## B1377B10.13 – Glutamate decarboxylase, Oryza sativa [A0A0P0W315]

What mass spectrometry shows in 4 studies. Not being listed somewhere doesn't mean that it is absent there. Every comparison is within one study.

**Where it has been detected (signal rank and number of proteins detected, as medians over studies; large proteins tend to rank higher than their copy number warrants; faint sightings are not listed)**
- seedling — no. 310 of 4200 (1 study)
- leaf — no. 1200 of 7800 (3 studies, 890 to 1300)
- seed — no. 1800 of 6000 (1 study)

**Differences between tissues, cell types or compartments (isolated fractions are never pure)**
- Oryza sativa | seed vs leaf | 1.5x lower (n=3)